**Chlorocebus sabaeus A0A0D9R291 (MI domain-containing protein)**

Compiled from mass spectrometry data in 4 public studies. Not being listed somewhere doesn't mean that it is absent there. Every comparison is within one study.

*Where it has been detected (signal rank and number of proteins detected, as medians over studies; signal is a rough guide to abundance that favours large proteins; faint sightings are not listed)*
* Vero E6 cells | #2300 of 5100 (2 studies, 1300 to 3300)
* Vero E6 cells (Chlorocebus sabaeus with Severe acute respiratory syndrome coronavirus 2) | #2800 of 4400 (3 studies, 1200 to 3500)
* COS-7 cells | #3900 of 7900 (1 study)